== Serine/threonine-protein kinase nak1 (nak1) in Schizosaccharomyces pombe ==

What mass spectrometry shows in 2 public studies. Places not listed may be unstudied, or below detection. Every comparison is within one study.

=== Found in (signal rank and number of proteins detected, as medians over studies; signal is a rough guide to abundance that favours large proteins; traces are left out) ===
- cultured cells — #2200 of 3600 (1 study)

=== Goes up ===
- Schizosaccharomyces pombe whole-cell lysates | phosphate-free medium for 8 h vs before starvation | 1.4-fold
- Schizosaccharomyces pombe whole-cell lysates | phosphate-free medium for 12 h vs before starvation | 1.4-fold
- Schizosaccharomyces pombe whole-cell lysates | phosphate-free medium for 24 h vs before starvation | 1.3-fold